# Felis catus MYL4 – Myosin light chain 4

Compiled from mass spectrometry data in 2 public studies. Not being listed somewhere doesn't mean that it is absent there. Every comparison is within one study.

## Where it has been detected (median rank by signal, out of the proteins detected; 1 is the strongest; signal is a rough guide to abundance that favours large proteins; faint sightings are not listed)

* connective tissue | #240 of 1800 (1 study)
* skeletal muscle | #270 of 2100 (1 study)
* oocytes | #820 of 3200 (1 study)